Title: USP15, ubiquitin specific peptidase 15 in Equus caballus

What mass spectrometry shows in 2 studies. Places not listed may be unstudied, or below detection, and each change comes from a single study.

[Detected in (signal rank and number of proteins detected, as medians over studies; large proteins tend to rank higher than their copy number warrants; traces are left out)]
- right ventricle  rank 1900 of 4600 (1 study)
- left ventricle  rank 1800 of 3600 (2 studies)
- right atrium  rank 1900 of 3900 (2 studies)
- left atrium  rank 2000 of 3800 (2 studies)